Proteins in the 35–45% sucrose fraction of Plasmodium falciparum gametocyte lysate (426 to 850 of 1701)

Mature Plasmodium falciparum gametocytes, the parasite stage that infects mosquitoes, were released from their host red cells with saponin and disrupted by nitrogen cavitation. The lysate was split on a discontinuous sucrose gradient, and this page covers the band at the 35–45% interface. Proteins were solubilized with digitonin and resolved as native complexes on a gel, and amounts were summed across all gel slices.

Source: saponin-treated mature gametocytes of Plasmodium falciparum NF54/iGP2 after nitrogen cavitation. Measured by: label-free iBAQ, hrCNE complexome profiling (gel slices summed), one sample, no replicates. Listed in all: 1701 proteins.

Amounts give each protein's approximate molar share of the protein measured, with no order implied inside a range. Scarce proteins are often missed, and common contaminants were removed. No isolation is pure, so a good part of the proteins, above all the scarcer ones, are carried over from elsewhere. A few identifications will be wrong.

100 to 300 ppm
gene name	name
ACT2	Actin-2
ADA	Adenosine deaminase
AK2	Adenylate kinase 2
ALBA2	DNA/RNA-binding protein ALBA2
CK1	Casein kinase I
CLAG3.1	Cytoadherence-linked asexual protein 3.1
coI	Cytochrome c oxidase subunit 1
eIF2alpha	Eukaryotic translation initiation factor 2 subunit 1
FP3	Falcipain-3
LSM3	U6 snRNA-associated Sm-like protein LSm3
LSM4	U6 snRNA-associated Sm-like protein LSm4
LSM8	U6 snRNA-associated Sm-like protein LSm8
MAL3P3.6	T-complex protein 1 subunit eta
MSP9	Merozoite surface protein 9
PDEdelta	cGMP-specific 3',5'-cyclic phosphodiesterase delta
PF3D7_0102900	Aspartate--tRNA ligase
PF3D7_0104200	StAR-related lipid transfer protein
PF3D7_0104800	Novel putative transporter 1, putative
PF3D7_0108700	Secreted ookinete protein, putative
PF3D7_0109000	Photosensitized INA-labeled protein PHIL1
PF3D7_0206200	Pantothenate transporter
PF3D7_0206700	Adenylosuccinate lyase
PF3D7_0207300	Serine repeat antigen 8
PF3D7_0208800	ER membrane protein complex subunit 10
PF3D7_0209800	ATP-dependent RNA helicase UAP56
PF3D7_0210000	Secretory complex protein 61 gamma subunit
PF3D7_0211200	Ras-related protein Rab-5A
PF3D7_0211800	Asparagine--tRNA ligase
PF3D7_0212000	GDP-fructose:GMP antiporter, putative
PF3D7_0213100	Protein SIS1
PF3D7_0216000	DEAD/DEAH box helicase, putative
PF3D7_0304500	1-cys-glutaredoxin-like protein-1
PF3D7_0306200	Activator of Hsp90 ATPase
PF3D7_0306700	ER membrane protein complex subunit 5, putative
PF3D7_0307200	60S ribosomal protein L7, putative
PF3D7_0308000	DNA polymerase delta small subunit, putative
PF3D7_0312400	Glycogen synthase kinase 3
PF3D7_0317000	Proteasome subunit alpha type-3, putative
PF3D7_0414300	Rab5-interacting protein, putative
PF3D7_0415900	Ribosomal protein L15
PF3D7_0417200	Bifunctional dihydrofolate reductase-thymidylate synthase
PF3D7_0417500.1	Memo-like protein
PF3D7_0418200	Eukaryotic translation initiation factor 3 subunit M
PF3D7_0419600	Ran-specific GTPase-activating protein 1, putative
PF3D7_0422000	Steroid dehydrogenase, putative
PF3D7_0423700	Early transcribed membrane protein 4
PF3D7_0501000	Uncharacterized protein
PF3D7_0503800	60S ribosomal protein L31
PF3D7_0504900	PPPDE domain-containing protein
PF3D7_0505700	Uncharacterized protein
PF3D7_0507100	60S ribosomal protein L4
PF3D7_0509000	Alpha-soluble NSF attachment protein, putative
PF3D7_0517400	FACT complex subunit
PF3D7_0518300	Proteasome subunit beta
PF3D7_0519400	40S ribosomal protein S24
PF3D7_0520300	U6 snRNA-associated Sm-like protein LSm2
PF3D7_0528700	Peptidyl-prolyl cis-trans isomerase
PF3D7_0601900	Uncharacterized protein
PF3D7_0606800	VFT protein
PF3D7_0608600	Uncharacterized protein
PF3D7_0611100	Succinate dehydrogenase subunit 3, putative
PF3D7_0614300	Major facilitator superfamily-related transporter, putative
PF3D7_0617300	RRM domain-containing protein
PF3D7_0618300	60S ribosomal protein L27a, putative
PF3D7_0618500	L-lactate dehydrogenase
PF3D7_0621900	Signal recognition particle subunit SRP68
PF3D7_0623500	Superoxide dismutase
PF3D7_0627500	Protein DJ-1
PF3D7_0629200	DnaJ protein, putative
PF3D7_0706000	Importin-7, putative
PF3D7_0707300	Rhoptry-associated membrane antigen
PF3D7_0708800	Heat shock protein 110
PF3D7_0710600	60S ribosomal protein L34
PF3D7_0715800	Drug/metabolite transporter DMT1, putative
PF3D7_0715900	Cation diffusion facilitator family protein, putative
PF3D7_0716800	Eukaryotic translation initiation factor 3 subunit I
PF3D7_0717700	Serine--tRNA ligase
PF3D7_0717900	Thioredoxin-like protein
PF3D7_0719200	NIMA related kinase 4
PF3D7_0720500	Uncharacterized protein
PF3D7_0727400	Proteasome subunit alpha type
PF3D7_0802200	1-cys peroxiredoxin
PF3D7_0803800	Proteasome subunit beta
PF3D7_0805000	Alpha/beta hydrolase, putative
PF3D7_0807500	Proteasome subunit alpha type-6, putative
PF3D7_0807900	Tyrosine--tRNA ligase
PF3D7_0810200	ABC1 family, putative
PF3D7_0810300	Protein phosphatase PPM5, putative
PF3D7_0810500	Protein phosphatase PPM7, putative
PF3D7_0810700	Uncharacterized protein
PF3D7_0813200	CS domain protein, putative
PF3D7_0814000	60S ribosomal protein L13
PF3D7_0816600	Chaperone protein ClpB1
PF3D7_0817500	Histidine triad nucleotide-binding protein 1
PF3D7_0817900	High mobility group protein B2
PF3D7_0819500	DUF155 domain-containing protein
PF3D7_0820200	CDP-diacylglycerol--glycerol-3-phosphate 3-phosphatidyltransferase
PF3D7_0824400	Nucleoside transporter 2
PF3D7_0825900	Uncharacterized protein
PF3D7_0826700	Receptor for activated c kinase
PF3D7_0829600	Early transcribed membrane protein 8
PF3D7_0903900	60S ribosomal protein L32
PF3D7_0907700	Proteasome activator 28 subunit beta, putative
PF3D7_0908000	Plasma membrane protein 1, putative
PF3D7_0915000	Type II NADH:ubiquinone oxidoreductase
PF3D7_0920800	Inosine-5-monophosphate dehydrogenase
PF3D7_0935900	Ring-exported protein 1
PF3D7_0936000	Ring-exported protein 2
PF3D7_0936600	PRESAN domain-containing protein
PF3D7_1004000	60S ribosomal protein L13, putative
PF3D7_1007200	Rho GTPase-activating protein, putative
PF3D7_1008400	26S protease regulatory subunit 4, putative
PF3D7_1010300	Succinate dehydrogenase subunit 4, putative
PF3D7_1010700	Dolichyl-phosphate-mannose--protein mannosyltransferase, putative
PF3D7_1021400	Transmembrane 9 superfamily member
PF3D7_1032900	RNA polymerase II-associated protein 1, putative
PF3D7_1034100	Uncharacterized protein
PF3D7_1034400	Succinate dehydrogenase [ubiquinone] flavoprotein subunit, mitochondrial
PF3D7_1037100	Pyruvate kinase
PF3D7_1104000	Phenylalanine--tRNA ligase
PF3D7_1104100	Syntaxin, Qa-SNARE family
PF3D7_1106000	RuvB-like helicase
PF3D7_1111500	Acylphosphatase
PF3D7_1116400	Guanine nucleotide-exchange factor SEC12
PF3D7_1116800	Heat shock protein 101
PF3D7_1118300	Insulinase, putative
PF3D7_1120100	Phosphoglycerate mutase
PF3D7_1120800	DUF4536 domain-containing protein
PF3D7_1122700	Uncharacterized protein
PF3D7_1123500	Golgi protein 2
PF3D7_1124700	GrpE protein homolog
PF3D7_1126000	Threonine--tRNA ligase
PF3D7_1128400	Bifunctional farnesyl/geranylgeranyl diphosphate synthase
PF3D7_1129100	Parasitophorous vacuolar protein 1
PF3D7_1130100	60S ribosomal protein L38
PF3D7_1130800	Armadillo repeat protein PF16, putative
PF3D7_1132300	Nucleic acid binding protein, putative
PF3D7_1135000.1	PQ-loop repeat-containing protein
PF3D7_1135900	3-oxo-5-alpha-steroid 4-dehydrogenase, putative
PF3D7_1136400	Signal recognition particle subunit SRP72, putative
PF3D7_1142500	60S ribosomal protein L28
PF3D7_1143000	Alpha/beta hydrolase, putative
PF3D7_1201000	Plasmodium RESA N-terminal domain-containing protein
PF3D7_1213600	Dynein light chain
PF3D7_1214900	Uncharacterized protein
PF3D7_1216200	Glycerol-3-phosphate dehydrogenase
PF3D7_1216300	Signal recognition particle subunit SRP19
PF3D7_1217900	PPPDE peptidase domain-containing protein, putative
PF3D7_1219000	Formin 2
PF3D7_1219100	Clathrin heavy chain
PF3D7_1219600	Phospholipid-transporting ATPase
PF3D7_1226300	Haloacid dehalogenase-like hydrolase, putative
PF3D7_1229400	Macrophage migration inhibitory factor
PF3D7_1229500	T-complex protein 1 subunit gamma
PF3D7_1234400	Microgamete surface protein MiGS, putative
PF3D7_1237400	Hydrolase, putative
PF3D7_1238000	COPI associated protein, putative
PF3D7_1238100	Calcyclin-binding protein
PF3D7_1238800	Acyl-CoA synthetase
PF3D7_1241900	Tetratricopeptide repeat protein, putative
PF3D7_1246400	Myosin A tail domain interacting protein
PF3D7_1248500	Bax inhibitor 1, putative
PF3D7_1248900	26S protease regulatory subunit 8, putative
PF3D7_1311100	Meiosis-specific nuclear structural protein 1
PF3D7_1315500	Uncharacterized protein
PF3D7_1315600	CDP-diacylglycerol--inositol 3-phosphatidyltransferase
PF3D7_1317800	40S ribosomal protein S19
PF3D7_1319800	Uncharacterized protein
PF3D7_1323400	60S ribosomal protein L23
PF3D7_1327800	Ribose-phosphate pyrophosphokinase, putative
PF3D7_1328100	Proteasome subunit beta
PF3D7_1331600	Very-long-chain (3R)-3-hydroxyacyl-CoA dehydratase
PF3D7_1331800	60S ribosomal protein L23, putative
PF3D7_1332900	Isoleucine--tRNA ligase
PF3D7_1341200	60S ribosomal protein L18a
PF3D7_1341300	60S ribosomal protein L18-2, putative
PF3D7_1342000	40S ribosomal protein S6
PF3D7_1342800	Phosphoenolpyruvate carboxykinase (ATP)
PF3D7_1346600	DUF6827 domain-containing protein
PF3D7_1351400	60S ribosomal protein L17, putative
PF3D7_1353100	Uncharacterized protein
PF3D7_1353800	Proteasome subunit alpha type
PF3D7_1353900	Proteasome subunit alpha type
PF3D7_1356200	Mitochondrial import inner membrane translocase subunit TIM23, putative
PF3D7_1358000	Patatin-like phospholipase, putative
PF3D7_1359400	CUGBP Elav-like family member 1
PF3D7_1360200	ER membrane protein complex subunit 3
PF3D7_1361700	Cytochrome c oxidase subunit 2, putative
PF3D7_1361800	Glideosome-associated connector
PF3D7_1362300	Calcium load-activated calcium channel
PF3D7_1366600	Signal recognition particle receptor subunit alpha, putative
PF3D7_1366800	Phosphatidylserine synthase, putative
PF3D7_1368600	Mitochondrial import inner membrane translocase subunit TIM9, putative
PF3D7_1369500	Uncharacterized protein
PF3D7_1401300	Epoxide hydrolase 2
PF3D7_1401400	Early transcribed membrane protein 14.1
PF3D7_1401800	Choline kinase
PF3D7_1402300	26S proteasome regulatory subunit RPN6
PF3D7_1404900	Uncharacterized protein
PF3D7_1406700	Vacuolar protein sorting-associated protein 29
PF3D7_1412300	Nuclear transport factor 2, putative
PF3D7_1414300	60S ribosomal protein L10, putative
PF3D7_1414400	Serine/threonine-protein phosphatase
PF3D7_1414800	Small nuclear ribonucleoprotein-associated protein B, putative
PF3D7_1424400	60S ribosomal protein L7a
PF3D7_1426100	Nascent polypeptide-associated complex subunit beta
PF3D7_1435400	ER membrane protein complex subunit 4
PF3D7_1435500	Clathrin light chain
PF3D7_1436800	ATP-dependent Clp protease proteolytic subunit
PF3D7_1437000	N-acetyltransferase, GNAT family, putative
PF3D7_1437200	Ribonucleoside-diphosphate reductase
PF3D7_1439000	Copper transport protein
PF3D7_1441400	FACT complex subunit SSRP1
PF3D7_1442300	tRNA import protein tRIP
PF3D7_1444300	1-acyl-sn-glycerol-3-phosphate acyltransferase, putative
PF3D7_1447000	40S ribosomal protein S5
PF3D7_1447400	Uncharacterized protein
PF3D7_1447900	Multidrug resistance protein 2
PF3D7_1448600	SNARE protein, putative
PF3D7_1448900	Uncharacterized protein
PF3D7_1450100	Signal recognition particle 54 kDa protein
PF3D7_1454700	6-phosphogluconate dehydrogenase, decarboxylating
PF3D7_1460000	Biotin--protein ligase 2
PF3D7_1460300	60S ribosomal protein L29
PF3D7_1461300	40S ribosomal protein S28e, putative
PF3D7_1462300	GTP-binding protein, putative
PF3D7_1463500	Fam-a protein
PF3D7_1466300	26S proteasome regulatory subunit RPN2, putative
PF3D7_1474800	Proteasome subunit alpha type-1, putative
PFE1445c	T-cell immunomodulatory protein homolog
PFS38	Merozoite surface protein P38
pfsec23	Protein transport protein SEC23
PMT	Phosphoethanolamine N-methyltransferase
PMV	Plasmepsin V
PNP	Purine nucleoside phosphorylase
RhopH2	High molecular weight rhoptry protein 2
RhopH3	High molecular weight rhoptry protein 3
RPS2	Small ribosomal subunit protein uS2
SEY1	Protein SEY1 homolog
Sir2A	NAD-dependent protein deacylase Sir2A
TRX1	Thioredoxin 1
TRX3	Thioredoxin 3
TRXR	Thioredoxin reductase
VPS26	Vacuolar protein sorting-associated protein 26

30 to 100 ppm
gene	description
DPAP1	Dipeptidyl aminopeptidase 1
FKBP35	Peptidyl-prolyl cis-trans isomerase FKBP35
GluPho	Bifunctional glucose-6-phosphate 1-dehydrogenase/6-phosphogluconolactonase
GR	Glutathione reductase
ICP	Falstatin
INO1	Inositol-3-phosphate synthase 1
MAL3P6.3	Probable inorganic pyrophosphatase
NCR1	Niemann-Pick type C1-related protein
PCNA2	Proliferating cell nuclear antigen 2
PDX2	Pyridoxal 5'-phosphate synthase subunit PDX2
PF3D7_0102200	Ring-infected erythrocyte surface antigen
PF3D7_0103900	Parasite-infected erythrocyte surface protein
PF3D7_0106100	V-type proton ATPase subunit C
PF3D7_0106400	Pre-rRNA-processing protein TSR2, putative
PF3D7_0107400	ATP synthase-associated protein, putative
PF3D7_0202200	EMP1-trafficking protein
PF3D7_0204500	Aspartate aminotransferase
PF3D7_0205900	26S proteasome regulatory subunit RPN1, putative
PF3D7_0210300	Monocarboxylate transporter, putative
PF3D7_0216600	MtN3-like protein
PF3D7_0217900	HotDog ACOT-type domain-containing protein
PF3D7_0218500	Small nuclear ribonucleoprotein Sm D2
PF3D7_0303400	Palmitoyltransferase
PF3D7_0305300	Transporter, putative
PF3D7_0306900	40S ribosomal protein S23, putative
PF3D7_0311800	ATP synthase F0 subunit d-like protein, putative
PF3D7_0312800	60S ribosomal protein L26, putative
PF3D7_0315100	Eukaryotic translation initiation factor 4E
PF3D7_0317800	26S proteasome non-ATPase regulatory subunit 9, putative
PF3D7_0319600	Elongation factor 1-delta, putative
PF3D7_0402400	Uncharacterized protein
PF3D7_0413500	Phosphoglucomutase-2
PF3D7_0413600	26S protease regulatory subunit 6B, putative
PF3D7_0414900	Armadillo-domain containing rhoptry protein
PF3D7_0422100	Transmembrane emp24 domain-containing protein, putative
PF3D7_0500800	Mature parasite-infected erythrocyte surface antigen
PF3D7_0516900	60S ribosomal protein L2
PF3D7_0518200	SWIB/MDM2 domain-containing protein
PF3D7_0520600	Bis(5-nucleosyl)-tetraphosphatase [asymmetrical]
PF3D7_0521400	SUN domain-containing protein
PF3D7_0527000	DNA replication licensing factor MCM3
PF3D7_0530000	Uncharacterized protein
PF3D7_0607400	G-protein associated signal transduction protein, putative
PF3D7_0610800	Transketolase
PF3D7_0611300	ATP synthase-associated protein, putative
PF3D7_0621800	Nascent polypeptide-associated complex subunit alpha, putative
PF3D7_0626100	Oxidoreductase, short-chain dehydrogenase family, putative
PF3D7_0715000	4-nitrophenylphosphatase
PF3D7_0720400	Apoptosis-inducing factor, putative
PF3D7_0721100	Uncharacterized protein
PF3D7_0721600	40S ribosomal protein S5, putative
PF3D7_0723600	Proteasome assembly chaperone 4, putative
PF3D7_0727800	Cation transporting ATPase, putative
PF3D7_0730400	IMP1-like protein, putative
PF3D7_0731600	Acyl-CoA synthetase
PF3D7_0800600	PRESAN domain-containing protein
PF3D7_0801300	von Willebrand factor A domain-related protein
PF3D7_0808450	Protein MPODD, putative
PF3D7_0810600	ATP-dependent RNA helicase DBP1, putative
PF3D7_0811600	Uncharacterized protein
PF3D7_0812400	Importin subunit alpha
PF3D7_0816400	EF-hand calcium-binding domain-containing protein, putative
PF3D7_0821700	60S ribosomal protein L22, putative
PF3D7_0823200	RNA-binding protein, putative
PF3D7_0830400	CRA domain-containing protein, putative
PF3D7_0831700	Heat shock protein 70
PF3D7_0904000	GTPase-activating protein, putative
PF3D7_0904700	Bacterial histone-like protein
PF3D7_0904800	Replication protein A1, small
PF3D7_0909800	Small nuclear ribonucleoprotein Sm D3
PF3D7_0911800	Uncharacterized protein
PF3D7_0920900	U4/U6 snRNA-associated-splicing factor, putative
PF3D7_0921000.1	Ubiquitin-conjugating enzyme E2, putative
PF3D7_0922600	Glutamine synthetase, putative
PF3D7_0928100	Enkurin domain-containing protein
PF3D7_0929900	Uncharacterized protein
PF3D7_0934800	cAMP-dependent protein kinase catalytic subunit
PF3D7_0935000	U2 small nuclear ribonucleoprotein B, putative
PF3D7_1007900	Eukaryotic translation initiation factor 3 subunit D
PF3D7_1010600	Eukaryotic translation initiation factor 2 subunit beta
PF3D7_1011400	Proteasome subunit beta
PF3D7_1012400	Hypoxanthine phosphoribosyltransferase
PF3D7_1012900	Autophagy-related protein 18
PF3D7_1013300	Uncharacterized protein
PF3D7_1019400	60S ribosomal protein L30e, putative
PF3D7_1020100	Dynein light chain roadblock
PF3D7_1022400	Serine/arginine-rich splicing factor 4
PF3D7_1023000	Uncharacterized protein
PF3D7_1029400	LEM3/CDC50 family protein, putative
PF3D7_1030500	26S proteasome regulatory subunit RPN9, putative
PF3D7_1033200	Early transcribed membrane protein 10.2
PF3D7_1035400	Merozoite surface protein 3
PF3D7_1036800	Acetyl-CoA transporter, putative
PF3D7_1102500	PRESAN domain-containing protein
PF3D7_1108700	DnaJ homolog subfamily C member 16
PF3D7_1118500	Nucleolar protein 56, putative
PF3D7_1119000	Acyl-CoA-binding protein, putative
PF3D7_1121000	Palmitoyltransferase
PF3D7_1121800	Peptidase M16, putative
PF3D7_1123900	Ribonucloprotein
PF3D7_1124900	60S ribosomal protein L35, putative
PF3D7_1125100	ATP synthase F0 subunit b-like protein, putative
PF3D7_1125200	Ubiquitin-like domain-containing protein
PF3D7_1125400	Mitochondrial import inner membrane translocase subunit TIM44, putative
PF3D7_1130400	26S protease regulatory subunit 6A, putative
PF3D7_1131100	Serpentine receptor, putative
PF3D7_1134800	Coatomer subunit delta
PF3D7_1138500	Protein phosphatase PPM2
PF3D7_1142600	60S ribosomal protein L35ae, putative
PF3D7_1142800	ATP synthase-associated protein, putative
PF3D7_1144000	40S ribosomal protein S21
PF3D7_1144700	Apicoplast import protein Tic20, putative
PF3D7_1202100.1	SRAP domain-containing protein, putative
PF3D7_1205700	Targeted glyoxalase II
PF3D7_1206200	Eukaryotic translation initiation factor 3 subunit C
PF3D7_1209900	ABC transporter B family member 7, putative
PF3D7_1213700	DNA-directed RNA polymerases I, II, and III subunit RPABC3
PF3D7_1218600	Arginine--tRNA ligase
PF3D7_1223800	Citrate/oxoglutarate carrier protein, putative
PF3D7_1229300	Rhoptry protein
PF3D7_1236400	Uncharacterized protein
PF3D7_1241700	Replication factor C subunit 4, putative
PF3D7_1244600	ADP-ribosylation factor GTPase-activating protein
PF3D7_1249100	THUMP domain-containing protein
PF3D7_1252100	Rhoptry neck protein 3
PF3D7_1302000	EMP1-trafficking protein
PF3D7_1303000	ATP synthase-associated protein, putative
PF3D7_1306200	Alpha/beta hydrolase
PF3D7_1306600	V-type proton ATPase subunit H
PF3D7_1309800	Myb-like domain-containing protein
PF3D7_1310000	ATP synthase subunit O, mitochondrial, putative
PF3D7_1311300	ATP synthase subunit gamma
PF3D7_1311500	26S protease regulatory subunit 7, putative
PF3D7_1324400	PRELI domain-containing protein, putative
PF3D7_1331700	Glutamine--tRNA ligase
PF3D7_1333300	Transmembrane emp24 domain-containing protein, putative
PF3D7_1334800	MSP7-like protein
PF3D7_1338100	26S proteasome regulatory subunit RPN3, putative
PF3D7_1340900	Phosphate transporter
PF3D7_1342400	Casein kinase II subunit beta
PF3D7_1343700	Kelch protein K13
PF3D7_1344100	TLD domain-containing protein, putative
PF3D7_1351100	Uncharacterized protein
PF3D7_1354200	Phosphoinositide phosphatase SAC1
PF3D7_1356300	E2 ubiquitin-conjugating enzyme
PF3D7_1357800	T-complex protein 1 subunit delta
PF3D7_1360000	ATP synthase-associated protein, putative
PF3D7_1361100	Protein transport protein Sec24A
PF3D7_1363400	Polyubiquitin binding protein, putative
PF3D7_1368100	26S proteasome regulatory subunit RPN11, putative
PF3D7_1369700	U2 small nuclear ribonucleoprotein A, putative
PF3D7_1370300	Membrane associated histidine-rich protein 1
PF3D7_1406300	Glycerophosphodiester phosphodiesterase
PF3D7_1412600	Deoxyhypusine synthase
PF3D7_1413400	30S ribosomal protein S9, putative
PF3D7_1417900	ATP synthase-associated protein, putative
PF3D7_1419700	eIF3h_C domain-containing protein
PF3D7_1421500	Mitochondrial import inner membrane translocase subunit TIM8, putative
PF3D7_1425200	Enoyl-CoA hydratase, putative
PF3D7_1425900	DUF383 domain-containing protein
PF3D7_1426000	60S ribosomal protein L21
PF3D7_1426200	Protein arginine N-methyltransferase 1
PF3D7_1428000	Uncharacterized protein
PF3D7_1430800	PhIL1 interacting protein PIP3
PF3D7_1436000	Glucose-6-phosphate isomerase
PF3D7_1436300	Translocon component PTEX150
PF3D7_1437500	YrhK domain-containing protein
PF3D7_1437900	HSP40, subfamily A
PF3D7_1442100	Replication factor A protein 3, putative
PF3D7_1455000	Protein phosphatase PPM3, putative
PF3D7_1457300	MA3 domain-containing protein, putative
PF3D7_1460100	FYVE and coiled-coil domain-containing protein
PF3D7_1463300	DNA polymerase alpha subunit B
PF3D7_1464600	Serine/threonine protein phosphatase UIS2, putative
PF3D7_1466800	NOC3p domain-containing protein
PFE0165w	Cofilin/actin-depolymerizing factor homolog 1
Pfn	Profilin
PFS12P	Surface protein P12p
PGK	Phosphoglycerate kinase
PMX	Plasmepsin X
prx	1-cys peroxiredoxin